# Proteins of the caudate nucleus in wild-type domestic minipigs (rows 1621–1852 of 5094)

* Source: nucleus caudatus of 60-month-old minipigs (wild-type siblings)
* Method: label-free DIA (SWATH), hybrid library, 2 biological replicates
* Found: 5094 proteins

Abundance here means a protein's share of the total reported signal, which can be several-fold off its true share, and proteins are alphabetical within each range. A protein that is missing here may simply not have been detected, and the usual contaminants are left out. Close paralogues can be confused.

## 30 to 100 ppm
* A0A5G2QZ41 Calponin-homology (CH) domain-containing protein
* A0A8W4FGV4 Synemin
* ABCE1 ATP-binding cassette sub-family E member 1
* ACAA1 3-ketoacyl-CoA thiolase, peroxisomal isoform X1
* ACP1 Low molecular weight phosphotyrosine protein phosphatase
* AGT Angiotensinogen
* ALDH18A1 Delta-1-pyrroline-5-carboxylate synthase
* ANKMY2 Ankyrin repeat and MYND domain-containing protein 2
* AP3B1 AP-3 complex subunit beta
* APEH Acylamino-acid-releasing enzyme
* APOA1 Apolipoprotein A-I
* APOD Apolipoprotein D
* APPL2 DCC-interacting protein 13-beta
* ARFGAP1 ADP-ribosylation factor GTPase-activating protein 1
* ARHGAP5 Rho GTPase-activating protein 5
* ARPP19 cAMP-regulated phosphoprotein 19
* ASAH1 ceramidase
* ATAD1 Outer mitochondrial transmembrane helix translocase
* ATAD3A ATPase family AAA domain containing 3A
* ATP2C1 Calcium-transporting ATPase
* BAG5 BAG family molecular chaperone regulator 5
* BCKDHB 2-oxoisovalerate dehydrogenase subunit beta, mitochondrial
* BZW1 Basic leucine zipper and W2 domains 1
* CALCOCO1 Calcium-binding and coiled-coil domain-containing protein 1
* CCDC6 Coiled-coil domain containing 6
* CCDC88A Coiled-coil domain containing 88A
* CD38 ADP-ribosyl cyclase/cyclic ADP-ribose hydrolase 1
* CD99L2 CD99 antigen-like protein 2
* CDV3 CDV3 homolog
* CHORDC1 Cysteine and histidine-rich domain-containing protein 1
* CLPP ATP-dependent Clp protease proteolytic subunit
* CLSTN1 Calsyntenin-1
* CNKSR2 Connector enhancer of kinase suppressor of Ras 2
* CNPY2 Canopy FGF signaling regulator 2
* COL14A1 Collagen alpha-1(XIV) chain
* COL6A3 Collagen alpha-3(VI) chain
* COX6A1 Cytochrome c oxidase subunit
* CPLX1 Complexin-1
* CPT1A carnitine O-palmitoyltransferase
* CSNK1A1 Casein kinase I isoform alpha
* CSNK2B Casein kinase II subunit beta
* CSPG5 Chondroitin sulfate proteoglycan 5
* CUTA Protein CutA
* CYB5B Cytochrome b5
* DAAM2 Dishevelled associated activator of morphosis 2
* DAG1 Dystroglycan 1
* DAPK1 Death-associated protein kinase 1
* DDX17 RNA helicase
* DENND5A DENN domain containing 5A
* DGKZ Diacylglycerol kinase
* DHX8 ATP-dependent RNA helicase DHX8
* DYNC1I2 Cytoplasmic dynein 1 intermediate chain 2
* DYNLRB1 Dynein light chain roadblock
* DZANK1 Double zinc ribbon and ankyrin repeat domains 1
* ECPAS Proteasome adapter and scaffold protein ECM29
* EIF3E Eukaryotic translation initiation factor 3 subunit E
* EIF4G3 Eukaryotic translation initiation factor 4 gamma 3
* EIPR1 EARP and GARP complex-interacting protein 1
* ELOC Elongin-C
* EML1 EMAP like 1
* ENDOD1 Endonuclease domain containing 1
* ENPP6 Glycerophosphocholine cholinephosphodiesterase ENPP6
* EPHA4 receptor protein-tyrosine kinase
* EPHX2 Bifunctional epoxide hydrolase 2
* ERGIC1 Endoplasmic reticulum-Golgi intermediate compartment protein
* ETF1 Eukaryotic peptide chain release factor subunit 1
* EXOC8 Exocyst complex component 8
* FAH Fumarylacetoacetase
* FAM114A2 Family with sequence similarity 114 member A2
* FDXR NADPH:adrenodoxin oxidoreductase, mitochondrial
* FLII Protein flightless-1 homolog
* GABARAPL2 Gamma-aminobutyric acid receptor-associated protein-like 2
* GAPVD1 GTPase-activating protein and VPS9 domain-containing protein 1
* GAS7 Growth arrest-specific protein 7
* GATD1 Glutamine amidotransferase-like class 1 domain-containing protein 1
* GBA1 Glucosylceramidase
* GDAP1L1 Ganglioside induced differentiation associated protein 1 like 1
* GFM1 Elongation factor G, mitochondrial
* GFUS GDP-L-fucose synthase
* GLIPR2 Golgi-associated plant pathogenesis-related protein 1
* GMPS GMP synthase [glutamine-hydrolyzing]
* GNPDA1 Glucosamine-6-phosphate isomerase
* GPRIN1 G protein regulated inducer of neurite outgrowth 1
* GRM5 Metabotropic glutamate receptor 5
* GSS Glutathione synthetase
* GSTZ1 Maleylacetoacetate isomerase
* H2AC21 Histone H2A
* HDLBP Vigilin
* HIP1 Huntingtin-interacting protein 1
* HMOX2 Heme oxygenase 1
* HPS3 Ceruloplasmin
* HSD17B8 (3R)-3-hydroxyacyl-CoA dehydrogenase
* HSDL2 Hydroxysteroid dehydrogenase-like protein 2
* IDI1 isopentenyl-diphosphate Delta-isomerase
* INF2 Inverted formin 2
* IPO9 Importin 9
* IRGQ Immunity related GTPase Q
* ISOC1 Isochorismatase domain-containing protein 1
* ITGA6 Integrin alpha-6
* ITGAV Integrin alpha-V
* KARS1 Lysine--tRNA ligase
* KGD4 Alpha-ketoglutarate dehydrogenase subunit 4
* KLC2 Kinesin light chain 2
* KPNA6 Importin subunit alpha
* LGI3 Leucine rich repeat LGI family member 3
* LINGO1 Leucine rich repeat and Ig domain containing 1
* LMAN2 Lectin, mannose binding 2
* LNPK Endoplasmic reticulum junction formation protein lunapark
* LRPAP1 Alpha-2-macroglobulin receptor-associated protein
* LZTFL1 Leucine zipper transcription factor-like protein 1
* MAP7D1 MAP7 domain containing 1
* MAPK10 Stress-activated protein kinase JNK
* MARS1 Methionine--tRNA ligase, cytoplasmic
* MCCC2 methylcrotonoyl-CoA carboxylase
* MIEN1 Migration and invasion enhancer 1
* MINK1 non-specific serine/threonine protein kinase
* MLEC Malectin
* MRPL12 Large ribosomal subunit protein bL12m
* MTG2 Mitochondrial ribosome-associated GTPase 2
* MVB12B Multivesicular body subunit 12B
* MYL6B Myosin light chain 6B
* MYO1B Unconventional myosin-Ib
* NADK2 NAD kinase 2, mitochondrial
* NBAS NBAS subunit of NRZ tethering complex
* NDUFB1 NADH dehydrogenase [ubiquinone] 1 beta subcomplex subunit 1
* NDUFS6 NADH dehydrogenase [ubiquinone] iron-sulfur protein 6, mitochondrial
* NF1 Neurofibromin
* NLN Neurolysin, mitochondrial
* NPTX1 Neuronal pentraxin 1
* NUCB2 EF-hand domain-containing protein
* NUDT3 diphosphoinositol-polyphosphate diphosphatase
* OLFM1 Noelin isoform 4
* OSBPL1A Oxysterol-binding protein
* PAICS Bifunctional phosphoribosylaminoimidazole carboxylase/phosphoribosylaminoimidazole succinocarboxamide synthetase
* PALLD Palladin
* PALM2AKAP2 PALM2-AKAP2 fusion
* PCSK1 Neuroendocrine convertase 1
* PDK1 Protein-serine/threonine kinase
* PDPK1 3-phosphoinositide-dependent protein kinase 1
* PICALM Phosphatidylinositol-binding clathrin assembly protein
* PIP5K1A Phosphatidylinositol 4-phosphate 5-kinase type-1 alpha isoform X5
* PLCG1 1-phosphatidylinositol 4,5-bisphosphate phosphodiesterase gamma
* PLPBP Pyridoxal phosphate homeostasis protein
* PMP2 Myelin P2 protein
* PNPLA6 lysophospholipase
* PPCS Phosphopantothenate--cysteine ligase
* PPP1R16A Alanine aminotransferase 1
* PPP1R9B Protein phosphatase 1 regulatory subunit 9B
* PRKCA Protein kinase C
* PRPF19 Pre-mRNA-processing factor 19
* PSMB3 Proteasome subunit beta
* PSMD14 26S proteasome non-ATPase regulatory subunit 14
* PSMD4 26S proteasome non-ATPase regulatory subunit 4
* PTK2 Focal adhesion kinase 1
* PTPRA Receptor-type tyrosine-protein phosphatase alpha
* PUF60 Poly(U)-binding-splicing factor PUF60
* PVALB Parvalbumin
* QARS1 Glutamine--tRNA ligase
* RAB26 small monomeric GTPase
* RAB3GAP1 Rab3 GTPase-activating protein catalytic subunit
* RAPGEF4 Rap guanine nucleotide exchange factor 4
* RBBP4 Histone-binding protein RBBP4
* RCN1 Reticulocalbin-1
* RCN2 Reticulocalbin-2
* RDH13 NADP-retinol dehydrogenase
* RGS6 Regulator of G protein signaling 6
* ROGDI Protein rogdi homolog
* RPL14 Large ribosomal subunit protein eL14
* RPL15 Ribosomal protein L15
* RPL22 Large ribosomal subunit protein eL22
* RPL27 Large ribosomal subunit protein eL27
* RPL3 Large ribosomal subunit protein uL3
* RPL30 Large ribosomal subunit protein eL30
* RPL35 Large ribosomal subunit protein uL29
* RPL38 Large ribosomal subunit protein eL38
* RPS19 Small ribosomal subunit protein eS19
* RPS20 Small ribosomal subunit protein uS10
* RRAGA Ras-related GTP-binding protein
* RUFY2 RUN and FYVE domain containing 2
* S100A13 Protein S100-A13
* SCARB2 Lysosome membrane protein 2
* SCN2B Sodium channel regulatory subunit beta-2
* SDCBP Syndecan binding protein
* SDR39U1 Short chain dehydrogenase/reductase family 39U member 1
* SERPINB6 Serpin B6
* SFXN5 Sideroflexin 5
* SGTB Small glutamine-rich tetratricopeptide repeat-containing protein beta
* SH3BGRL SH3 domain-binding glutamic acid-rich-like protein
* SH3GLB1 Endophilin-B1
* SLC1A4 Amino acid transporter
* SLC25A1 Tricarboxylate transport protein, mitochondrial
* SLC25A24 Mitochondrial adenyl nucleotide antiporter SLC25A24
* SLC6A11 Transporter
* SMAP1 Small ArfGAP 1
* SMYD5 Protein-lysine N-trimethyltransferase SMYD5
* SNX2 Sorting nexin-2
* SNX5 Sorting nexin
* SORT1 Sortilin
* SRM Spermidine synthase
* STK24 Serine/threonine-protein kinase 24
* STXBP3 Syntaxin binding protein 3
* STXBP6 Syntaxin-binding protein 6
* SURF1 SURF1-like protein
* SV2C Synaptic vesicle glycoprotein 2C
* SYNCRIP Synaptotagmin binding cytoplasmic RNA interacting protein
* TBC1D24 TBC1 domain family member 24
* TFG Trafficking from ER to golgi regulator
* THNSL2 Threonine synthase-like 2
* TIMM44 Mitochondrial import inner membrane translocase subunit TIM44
* TIPRL TIP41-like protein
* TMEM33 Transmembrane protein 33
* TMEM65 Transmembrane protein 65
* TOMM22 Mitochondrial import receptor subunit TOM22 homolog
* TPP2 Tripeptidyl-peptidase 2
* TRAPPC3 Trafficking protein particle complex subunit
* TRIM9 E3 ubiquitin-protein ligase TRIM9
* TRIO non-specific serine/threonine protein kinase
* TTPAL Alpha tocopherol transfer protein like
* TXNRD2 thioredoxin-disulfide reductase (NADPH)
* UBA3 NEDD8-activating enzyme E1 catalytic subunit
* UBA5 Ubiquitin-like modifier-activating enzyme 5
* UFM1 Ubiquitin-fold modifier 1
* UMPS Uridine 5'-monophosphate synthase
* USP15 Ubiquitin carboxyl-terminal hydrolase
* VCPIP1 Deubiquitinating protein VCPIP1
* VPS26B VPS26, retromer complex component B
* VPS33B Vacuolar protein sorting-associated protein 33B
* VPS4A vesicle-fusing ATPase
* VPS51 Vacuolar protein sorting-associated protein 51 homolog
* VPS53 Vacuolar protein sorting-associated protein 53 homolog
* WASL Actin nucleation-promoting factor WASL
* WIPI2 WD repeat domain phosphoinositide-interacting protein 2